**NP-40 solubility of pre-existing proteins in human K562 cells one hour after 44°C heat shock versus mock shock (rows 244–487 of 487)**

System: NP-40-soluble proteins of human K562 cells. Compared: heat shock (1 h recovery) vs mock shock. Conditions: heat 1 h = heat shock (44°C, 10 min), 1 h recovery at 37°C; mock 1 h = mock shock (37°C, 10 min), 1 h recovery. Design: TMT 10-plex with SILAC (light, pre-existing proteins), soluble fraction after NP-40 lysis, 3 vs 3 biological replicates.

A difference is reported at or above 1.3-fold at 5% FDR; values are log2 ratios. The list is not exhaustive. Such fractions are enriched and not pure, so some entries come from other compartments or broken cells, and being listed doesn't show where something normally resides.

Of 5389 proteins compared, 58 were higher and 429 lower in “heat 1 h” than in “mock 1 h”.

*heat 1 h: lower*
• Nuclear protein AMMECR1 (AMMECR1) [Q9Y4X0]  -0.6, q=0.008
• DNA polymerase (POLE) [F5H1D6]  -0.6, q=0.005
• Fanconi anemia group I protein (FANCI) [Q9NVI1]  -0.6, q=0.001
• RRP12-like protein (RRP12) [Q5JTH9]  -0.6, q=0.003
• E3 ubiquitin-protein ligase TRIM33 (TRIM33) [E7EN20]  -0.6, q=0.001
• Non-POU domain-containing octamer-binding protein (NONO) [Q15233]  -0.6, q=0.0008
• MAX gene-associated protein (MGA) [H3BP52]  -0.6, q=0.007
• E3 ubiquitin-protein ligase BRE1B (RNF40) [H3BP71]  -0.6, q=0.001
• Aprataxin (APTX) [A0A0A0MRW7]  -0.6, q=0.02
• Probable ATP-dependent RNA helicase DDX5 (DDX5) [J3KTA4]  -0.6, q=0.001
• Sentrin-specific protease 6 (SENP6) [Q9GZR1]  -0.6, q=0.02
• Splicing factor, arginine/serine-rich 19 (SCAF1) [Q9H7N4]  -0.6, q=0.01
• Pre-mRNA-splicing factor 38A (PRPF38A) [Q8NAV1]  -0.6, q=0.01
• Protein TASOR (TASOR) [Q9UK61]  -0.6, q=0.05
• Pre-mRNA-processing factor 39 (PRPF39) [Q86UA1]  -0.6, q=0.007
• SWI/SNF complex subunit SMARCC1 (SMARCC1) [Q92922]  -0.6, q=0.003
• Pre-mRNA-splicing factor SLU7 (SLU7) [O95391]  -0.6, q=0.03
• A-kinase anchor protein 8-like (AKAP8L) [Q9ULX6]  -0.6, q=0.003
• Smad nuclear-interacting protein 1 (SNIP1) [Q8TAD8]  -0.6, q=0.02
• DNA polymerase beta (POLB) [E5RIJ0]  -0.6, q=0.005
• Transcription elongation factor B (SIII), polypeptide 3 (110kDa, elongin A), isoform CRA_a (TCEB3) [A0A024RAC6]  -0.6, q=0.002
• Integrator complex subunit 1 (INTS1) [Q8N201]  -0.6, q=0.002
• DNA topoisomerase 1 (TOP1) [P11387]  -0.6, q=0.002
• Nitric oxide synthase-interacting protein (NOSIP) [Q9Y314]  -0.6, q=0.001
• RING-type E3 ubiquitin-protein ligase PPIL2 (PPIL2) [Q13356]  -0.6, q=0.001
• RNA polymerase II elongation factor ELL (ELL) [P55199]  -0.6, q=0.01
• Histone acetyltransferase KAT5 (KAT5) [Q92993]  -0.6, q=0.04
• E3 ubiquitin-protein ligase UBR1 (UBR1) [Q8IWV7]  -0.6, q=0.04
• Cell division cycle 5-like protein (CDC5L) [Q99459]  -0.6, q=0.0009
• Histone acetyltransferase KAT8 (KAT8) [Q9H7Z6]  -0.6, q=0.02
• Transcriptional regulator QRICH1 (QRICH1) [Q2TAL8]  -0.6, q=0.03
• Polypyrimidine tract-binding protein 3 (PTBP3) [O95758]  -0.6, q=0.001
• AT-rich interactive domain-containing protein 2 (ARID2) [Q68CP9]  -0.6, q=0.01
• DNA-binding protein SATB (SATB2) [C9JR56]  -0.6, q=0.005
• Transcriptional regulator Kaiso (ZBTB33) [Q86T24]  -0.6, q=0.01
• RNA-binding protein 6 (RBM6) [P78332]  -0.6, q=0.002
• Histone-lysine N-methyltransferase NSD3 (NSD3) [Q9BZ95]  -0.6, q=0.03
• Outer kinetochore KNL1 complex subunit KNL1 (KNL1) [Q8NG31]  -0.6, q=0.004
• U4/U6 small nuclear ribonucleoprotein Prp31 (PRPF31) [Q8WWY3]  -0.6, q=0.001
• Regulator of chromosome condensation (RCC1) [P18754]  -0.6, q=0.001
• mRNA-capping enzyme (RNGTT) [O60942]  -0.6, q=0.006
• NAD(P)H oxidoreductase RTN4IP1, mitochondrial (RTN4IP1) [Q8WWV3]  -0.6, q=0.005
• E3 ubiquitin-protein ligase BRE1A (RNF20) [Q5VTR2]  -0.6, q=0.001
• ATPase MORC2 (MORC2) [Q9Y6X9]  -0.6, q=0.008
• Telomere-associated protein RIF1 (RIF1) [Q5UIP0]  -0.6, q=0.002
• Structural maintenance of chromosomes flexible hinge domain-containing protein 1 (SMCHD1) [A6NHR9]  -0.6, q=0.001
• Pre-mRNA-processing factor 40 homolog A (PRPF40A) [O75400]  -0.6, q=0.003
• Unhealthy ribosome biogenesis protein 2 homolog (URB2) [Q14146]  -0.6, q=0.002
• REST corepressor 3 (RCOR3) [Q9P2K3]  -0.6, q=0.003
• Guanine nucleotide-binding protein-like 3 (GNL3) [Q9BVP2]  -0.6, q=0.02
• Transcriptional repressor p66-beta (GATAD2B) [A0A0U1RRM1]  -0.6, q=0.02
• Interferon regulatory factor 2-binding protein 1 (IRF2BP1) [Q8IU81]  -0.6, q=0.004
• Tetratricopeptide repeat protein 5 (TTC5) [Q8N0Z6]  -0.6, q=0.02
• Anillin (ANLN) [Q9NQW6]  -0.6, q=0.003
• DNA polymerase delta subunit 3 (POLD3) [Q15054]  -0.6, q=0.004
• Nucleolar transcription factor 1 (UBTF) [E9PKP7]  -0.6, q=0.03
• RNA-binding protein 39 (RBM39) [Q14498]  -0.6, q=0.001
• Genetic suppressor element 1 (GSE1) [Q14687]  -0.6, q=0.002
• ATP-dependent RNA helicase DDX42 (DDX42) [Q86XP3]  -0.6, q=0.002
• MORC family CW-type zinc finger protein 3 (MORC3) [Q14149]  -0.6, q=0.008
• AT-rich interactive domain-containing protein 1A (ARID1A) [O14497]  -0.6, q=0.002
• Transformer-2 protein homolog alpha (TRA2A) [Q13595]  -0.6, q=0.002
• Poly(ADP-ribose) polymerase family member 12 (PARP12) [H7C4L8]  -0.6, q=0.03
• Fibronectin type-III domain-containing protein 3A (FNDC3A) [Q9Y2H6]  -0.5, q=0.04
• 17S U2 SnRNP complex component HTATSF1 (HTATSF1) [O43719]  -0.5, q=0.003
• Tyrosyl-DNA phosphodiesterase 1 (TDP1) [E7EPD8]  -0.5, q=0.02
• Histone deacetylase 1 (HDAC1) [Q13547]  -0.5, q=0.001
• HEAT repeat-containing protein 1 (HEATR1) [Q9H583]  -0.5, q=0.002
• Regulation of nuclear pre-mRNA domain-containing protein 1A (RPRD1A) [Q96P16]  -0.5, q=0.008
• Mitotic spindle assembly checkpoint protein MAD1 (MAD1L1) [Q9Y6D9]  -0.5, q=0.002
• Probable glutamate--tRNA ligase, mitochondrial (EARS2) [H3BTB7]  -0.5, q=0.004
• Crooked neck-like protein 1 (CRNKL1) [Q5JY65]  -0.5, q=0.003
• DBIRD complex subunit ZNF326 (ZNF326) [Q5BKZ1]  -0.5, q=0.004
• Protein SDA1 homolog (SDAD1) [E7EW05]  -0.5, q=0.002
• Calcineurin-binding protein cabin-1 (CABIN1) [A0A087WWW8]  -0.5, q=0.008
• Msx2-interacting protein (SPEN) [Q96T58]  -0.5, q=0.02
• Myb-binding protein 1A (MYBBP1A) [Q9BQG0]  -0.5, q=0.001
• U2 snRNP-associated SURP motif-containing protein (U2SURP) [E7ET15]  -0.5, q=0.007
• Histone deacetylase complex subunit SAP18 (SAP18) [O00422]  -0.5, q=0.01
• PHD finger protein 14 (PHF14) [O94880]  -0.5, q=0.01
• Heterogeneous nuclear ribonucleoprotein L (HNRNPL) [P14866]  -0.5, q=0.002
• ATP-dependent RNA helicase DDX51 (DDX51) [Q8N8A6]  -0.5, q=0.02
• Zinc finger protein ubi-d4 (DPF2) [Q92785]  -0.5, q=0.003
• Polycomb group RING finger protein 1 (PCGF1) [A0A087WUL5]  -0.5, q=0.04
• Transcriptional repressor protein YY1 (YY1) [P25490]  -0.5, q=0.002
• FAST kinase domain-containing protein 1, mitochondrial (FASTKD1) [Q53R41]  -0.5, q=0.006
• Cleavage and polyadenylation specificity factor subunit 2 (CPSF2) [Q9P2I0]  -0.5, q=0.002
• GTPase Era, mitochondrial (ERAL1) [O75616]  -0.5, q=0.01
• Probable ATP-dependent RNA helicase DDX23 (DDX23) [Q9BUQ8]  -0.5, q=0.001
• RNA-binding protein 45 (RBM45) [Q8IUH3]  -0.5, q=0.008
• AT-rich interactive domain-containing protein 1B (ARID1B) [Q8NFD5]  -0.5, q=0.02
• Lysine-specific demethylase 3A (KDM3A) [F5H070]  -0.5, q=0.02
• MYND-type zinc finger-containing chromatin reader ZMYND8 (ZMYND8) [Q9ULU4]  -0.5, q=0.002
• Small ribosomal subunit protein mS40 (MRPS18B) [Q9Y676]  -0.5, q=0.04
• X-ray repair cross-complementing protein 6 (XRCC6) [P12956]  -0.5, q=0.001
• Zinc finger CCCH domain-containing protein 18 (ZC3H18) [E7ERS3]  -0.5, q=0.002
• Rac GTPase-activating protein 1 (RACGAP1) [Q9H0H5]  -0.5, q=0.01
• SWI/SNF-related matrix-associated actin-dependent regulator of chromatin subfamily D member 1 (SMARCD1) [Q96GM5]  -0.5, q=0.004
• Chromatin assembly factor 1 subunit A (CHAF1A) [Q13111]  -0.5, q=0.003
• Cell cycle checkpoint protein RAD17 (RAD17) [A0A0G2JNH5]  -0.5, q=0.008
• FACT complex subunit SPT16 (SUPT16H) [Q9Y5B9]  -0.5, q=0.01
• Zinc finger C3H1 domain-containing protein (ZFC3H1) [O60293]  -0.5, q=0.02
• Bifunctional arginine demethylase and lysyl-hydroxylase JMJD6 (JMJD6) [K7EJU9]  -0.5, q=0.01
• Condensin-2 complex subunit D3 (NCAPD3) [P42695]  -0.5, q=0.005
• GTP-binding protein 4 (GTPBP4) [Q9BZE4]  -0.5, q=0.01
• Small ribosomal subunit protein mS23 (MRPS23) [Q9Y3D9]  -0.5, q=0.02
• Paired amphipathic helix protein Sin3a (SIN3A) [Q96ST3]  -0.5, q=0.002
• E3 ubiquitin-protein ligase UBR5 (UBR5) [O95071]  -0.5, q=0.002
• AT-rich interactive domain-containing protein 4B (ARID4B) [Q4LE39]  -0.5, q=0.005
• Atherin (SAMD1) [E9PIW9]  -0.5, q=0.02
• Staphylococcal nuclease domain-containing protein 1 (SND1) [Q7KZF4]  -0.5, q=0.001
• Protein polybromo-1 (PBRM1) [Q86U86]  -0.5, q=0.02
• Smoothelin (SMTN) [A0A087WVP4]  -0.5, q=0.02
• HCG1984214, isoform CRA_a (hCG_1984214) [I3L0E3]  -0.5, q=0.04
• Importin subunit alpha-1 (KPNA2) [P52292]  -0.5, q=0.004
• Dual specificity protein phosphatase 23 (DUSP23) [Q9BVJ7]  -0.5, q=0.007
• Zinc finger protein ZFPM1 (ZFPM1) [Q8IX07]  -0.5, q=0.02
• Regulation of nuclear pre-mRNA domain-containing protein 2 (RPRD2) [Q5VT52]  -0.5, q=0.004
• Probable ATP-dependent RNA helicase DDX46 (DDX46) [Q7L014]  -0.5, q=0.005
• RNA polymerase II subunit A C-terminal domain phosphatase (CTDP1) [A0A0A0MR03]  -0.5, q=0.005
• Helicase-like transcription factor (HLTF) [A0A0C4DGA6]  -0.5, q=0.002
• DNA polymerase alpha subunit B (POLA2) [Q14181]  -0.5, q=0.009
• Vacuolar protein sorting-associated protein 72 homolog (VPS72) [Q15906]  -0.5, q=0.01
• ATP synthase mitochondrial F1 complex assembly factor 1 (ATPAF1) [I3L448]  -0.5, q=0.02
• Ribonuclease 3 (DROSHA) [Q9NRR4]  -0.5, q=0.02
• CFAP298-TCP10L readthrough (CFAP298-TCP10L) [H7BZW1]  -0.5, q=0.01
• Opioid growth factor receptor (OGFR) [A0A0A0MRN5]  -0.5, q=0.008
• Nuclear receptor corepressor 1 (NCOR1) [H0Y459]  -0.5, q=0.01
• RNA cytosine C(5)-methyltransferase NSUN2 (NSUN2) [Q08J23]  -0.5, q=0.003
• E3 ubiquitin-protein ligase RING1 (RING1) [Q06587]  -0.5, q=0.03
• Homeobox-containing protein 1 (HMBOX1) [E5RGZ2]  -0.5, q=0.02
• Serine/threonine-protein kinase VRK3 (VRK3) [Q8IV63]  -0.5, q=0.03
• GDP-D-glucose phosphorylase 1 (GDPGP1) [H0YN11]  -0.5, q=0.04
• Histone deacetylase complex subunit SAP30 (SAP30) [O75446]  -0.5, q=0.03
• Phosphomevalonate kinase (PMVK) [Q15126]  -0.5, q=0.02
• TAF6-like RNA polymerase II p300/CBP-associated factor-associated factor 65 kDa subunit 6L (TAF6L) [Q9Y6J9]  -0.5, q=0.02
• Zinc finger protein 609 (ZNF609) [E7ERY8]  -0.5, q=0.004
• Small ribosomal subunit protein mS31 (MRPS31) [Q92665]  -0.5, q=0.009
• Ubiquitin carboxyl-terminal hydrolase 3 (USP3) [H0YKU8]  -0.5, q=0.02
• Serine/arginine-rich splicing factor 10 (SRSF10) [O75494]  -0.5, q=0.004
• 28S rRNA (cytosine-C(5))-methyltransferase (NSUN5) [Q96P11]  -0.5, q=0.002
• 5-taurinomethyluridine-[tRNA] synthase subunit MTO1, mitochondrial (MTO1) [Q9Y2Z2]  -0.5, q=0.02
• Symplekin (SYMPK) [Q92797]  -0.5, q=0.002
• Spliceosome-associated protein CWC27 homolog (CWC27) [Q6UX04]  -0.5, q=0.02
• General transcription and DNA repair factor IIH helicase/translocase subunit XPB (ERCC3) [P19447]  -0.5, q=0.02
• Ribosome-releasing factor 2, mitochondrial (GFM2) [Q969S9]  -0.5, q=0.02
• Wings apart-like protein homolog (WAPL) [Q7Z5K2]  -0.5, q=0.006
• Coilin (COIL) [P38432]  -0.5, q=0.04
• DNA polymerase epsilon subunit 2 (POLE2) [P56282]  -0.5, q=0.005
• CWF19-like protein 2 (CWF19L2) [H7C3G7]  -0.5, q=0.02
• KAT8 regulatory NSL complex subunit 3 (KANSL3) [Q9P2N6]  -0.5, q=0.03
• WD repeat and HMG-box DNA-binding protein 1 (WDHD1) [O75717]  -0.5, q=0.005
• Transcriptional repressor p66-alpha (GATAD2A) [Q86YP4]  -0.5, q=0.007
• Tubulin--tyrosine ligase-like protein 12 (TTLL12) [Q14166]  -0.5, q=0.01
• Myeloid differentiation primary response protein MyD88 (MYD88) [A0A0A0MS70]  -0.5, q=0.005
• Serine/threonine-protein kinase PRP4 homolog (PRP4K) [Q13523]  -0.5, q=0.003
• Bystin (BYSL) [Q13895]  -0.4, q=0.002
• RNA-binding protein 28 (RBM28) [Q9NW13]  -0.4, q=0.02
• Trifunctional enzyme subunit beta, mitochondrial (HADHB) [P55084]  -0.4, q=0.01
• General transcription factor IIH subunit 1 (GTF2H1) [P32780]  -0.4, q=0.01
• Protein FRA10AC1 (FRA10AC1) [Q70Z53]  -0.4, q=0.03
• E3 SUMO-protein ligase RanBP2 (RANBP2) [P49792]  -0.4, q=0.002
• General transcription factor 3C polypeptide 5 (GTF3C5) [Q9Y5Q8]  -0.4, q=0.007
• Serine/arginine repetitive matrix protein 2 (SRRM2) [Q9UQ35]  -0.4, q=0.004
• Pleiotropic regulator 1 (PLRG1) [O43660]  -0.4, q=0.02
• Folylpolyglutamate synthase, mitochondrial (FPGS) [Q05932]  -0.4, q=0.01
• 2-5A-dependent ribonuclease (RNASEL) [Q05823]  -0.4, q=0.04
• Lysine-specific histone demethylase 1A (KDM1A) [O60341]  -0.4, q=0.002
• Germinal-center associated nuclear protein (MCM3AP) [O60318]  -0.4, q=0.03
• Nuclear receptor coactivator 5 (NCOA5) [Q9HCD5]  -0.4, q=0.003
• Mitochondrial ribonuclease P catalytic subunit (PRORP) [O15091]  -0.4, q=0.04
• Arf-GAP with GTPase, ANK repeat and PH domain-containing protein 3 (AGAP3) [Q96P47]  -0.4, q=0.02
• CUGBP Elav-like family member 1 (CELF1) [Q92879]  -0.4, q=0.007
• DNA ligase 1 (LIG1) [P18858]  -0.4, q=0.005
• Small ribosomal subunit protein mS35 (MRPS35) [P82673]  -0.4, q=0.03
• Heterogeneous nuclear ribonucleoprotein L-like (HNRNPLL) [B7WPG3]  -0.4, q=0.005
• Histone-lysine N-methyltransferase EHMT2 (EHMT2) [A0A0G2JIS2]  -0.4, q=0.01
• Exosome complex exonuclease RRP44 (DIS3) [Q9Y2L1]  -0.4, q=0.002
• DNA-directed RNA polymerase I subunit RPA43 (POLR1F) [Q3B726]  -0.4, q=0.01
• Acyl-coenzyme A synthetase ACSM3, mitochondrial (ACSM3) [H3BSM0]  -0.4, q=0.007
• Claspin (CLSPN) [E7ESG2]  -0.4, q=0.03
• Polycomb protein EED (EED) [O75530]  -0.4, q=0.01
• NADH dehydrogenase [ubiquinone] complex I, assembly factor 7 (NDUFAF7) [C9JEL7]  -0.4, q=0.04
• REST corepressor 1 (RCOR1) [Q9UKL0]  -0.4, q=0.004
• Elongation factor Ts, mitochondrial (TSFM) [P43897]  -0.4, q=0.005
• Cleavage and polyadenylation specificity factor subunit 4 (CPSF4) [O95639]  -0.4, q=0.02
• Zinc finger protein 638 (ZNF638) [Q14966]  -0.4, q=0.003
• DNA-directed RNA polymerase I subunit RPA2 (POLR1B) [Q9H9Y6]  -0.4, q=0.004
• Translation initiation factor IF-2, mitochondrial (MTIF2) [P46199]  -0.4, q=0.005
• Guanine nucleotide-binding protein-like 3-like protein (GNL3L) [Q9NVN8]  -0.4, q=0.03
• Nucleolar RNA helicase 2 (DDX21) [Q9NR30]  -0.4, q=0.003
• A-kinase anchor protein 8 (AKAP8) [O43823]  -0.4, q=0.009
• Protein virilizer homolog (VIRMA) [Q69YN4]  -0.4, q=0.01
• Probable E3 ubiquitin-protein ligase makorin-2 (MKRN2) [C9J494]  -0.4, q=0.009
• Transcriptional adapter 1 (TADA1) [Q96BN2]  -0.4, q=0.05
• Zinc finger protein 592 (ZNF592) [Q92610]  -0.4, q=0.02
• Probable ATP-dependent RNA helicase DHX37 (DHX37) [Q8IY37]  -0.4, q=0.008
• Metastasis-associated protein MTA1 (MTA1) [E7ESY4]  -0.4, q=0.03
• PCI domain-containing protein 2 (PCID2) [Q5JVF3]  -0.4, q=0.007
• Runt-related transcription factor 1 (RUNX1) [Q01196]  -0.4, q=0.04
• Nuclear RNA export factor 1 (NXF1) [Q9UBU9]  -0.4, q=0.008
• Pinin (PNN) [Q9H307]  -0.4, q=0.006
• General transcription factor IIH subunit 2 (GTF2H2) [Q13888]  -0.4, q=0.008
• Double-stranded RNA-specific adenosine deaminase (ADAR) [P55265]  -0.4, q=0.008
• Heterogeneous nuclear ribonucleoprotein F (HNRNPF) [P52597]  -0.4, q=0.003
• DNA polymerase (POLD1) [M0R2B7]  -0.4, q=0.003
• Homeobox protein Hox-B9 (HOXB9) [P17482]  -0.4, q=0.02
• Cleavage and polyadenylation specificity factor subunit 1 (CPSF1) [Q10570]  -0.4, q=0.005
• Mitochondrial tRNA methylthiotransferase CDK5RAP1 (CDK5RAP1) [Q96SZ6]  -0.4, q=0.01
• GTP-binding protein 10 (GTPBP10) [A4D1E9]  -0.4, q=0.006
• Aldo-keto reductase family 1 member C1 (AKR1C1) [A0A0A0MT30]  -0.4, q=0.02
• Pre-mRNA 3'-end-processing factor FIP1 (FIP1L1) [Q6UN15]  -0.4, q=0.006
• RNA-binding protein with serine-rich domain 1 (RNPS1) [H3BMM9]  -0.4, q=0.04
• Tyrosine-protein kinase transmembrane receptor ROR2 (ROR2) [Q01974]  -0.4, q=0.04
• Deubiquitinating protein VCPIP1 (VCPIP1) [Q96JH7]  -0.4, q=0.008
• Tudor domain-containing protein 7 (TDRD7) [Q8NHU6]  -0.4, q=0.03
• Integrin-linked kinase-associated serine/threonine phosphatase 2C (ILKAP) [Q9H0C8]  -0.4, q=0.004
• Origin recognition complex subunit 2 (ORC2) [Q13416]  -0.4, q=0.006
• Pre-rRNA-processing protein TSR1 homolog (TSR1) [Q2NL82]  -0.4, q=0.005
• Signal transducer and activator of transcription (STAT5A) [K7EK35]  -0.4, q=0.005
• Upstream-binding protein 1 (UBP1) [Q9NZI7]  -0.4, q=0.02
• Deoxynucleotidyltransferase terminal-interacting protein 2 (DNTTIP2) [Q5QJE6]  -0.4, q=0.02
• Protein ENL (MLLT1) [Q03111]  -0.4, q=0.01
• Cell cycle and apoptosis regulator protein 2 (CCAR2) [G3V119]  -0.4, q=0.006
• DNA-directed RNA polymerase III subunit RPC2 (POLR3B) [Q9NW08]  -0.4, q=0.004
• THO complex subunit 1 (THOC1) [A0A087WWS1]  -0.4, q=0.02
• Negative elongation factor B (NELFB) [Q8WX92]  -0.4, q=0.02
• Tyrosine-protein phosphatase non-receptor type 7 (PTPN7) [J3KR55]  -0.4, q=0.03
• Pre-mRNA-splicing factor ATP-dependent RNA helicase DHX16 (DHX16) [O60231]  -0.4, q=0.02
• tRNA dimethylallyltransferase (TRIT1) [Q9H3H1]  -0.4, q=0.02
• Heterogeneous nuclear ribonucleoprotein H (HNRNPH1) [D6RAM1]  -0.4, q=0.003
• Splicing factor U2AF 35 kDa subunit-like protein (P0DN76)  -0.4, q=0.004
• Ribosome biogenesis protein BOP1 (BOP1) [Q14137]  -0.4, q=0.02
• DNA polymerase (POLA1) [A0A087WU64]  -0.4, q=0.02
• SWI/SNF complex subunit SMARCC2 (SMARCC2) [F8VXC8]  -0.4, q=0.04
• RNA-binding protein 25 (RBM25) [P49756]  -0.4, q=0.01
• Zinc finger protein 106 (ZNF106) [H3BNX5]  -0.4, q=0.05
• RNA polymerase-associated protein LEO1 (LEO1) [Q8WVC0]  -0.4, q=0.03
• Transformer-2 protein homolog beta (TRA2B) [P62995]  -0.4, q=0.01
• Metastasis-associated protein MTA2 (MTA2) [O94776]  -0.4, q=0.003
• Lysine-specific demethylase 3B (KDM3B) [Q7LBC6]  -0.4, q=0.01
• Tyrosine-protein phosphatase non-receptor type 2 (PTPN2) [P17706]  -0.4, q=0.007
• Melanoma-associated antigen 1 (MAGEA1) [P43355]  -0.4, q=0.02
• THO complex subunit 2 (THOC2) [Q8NI27]  -0.4, q=0.01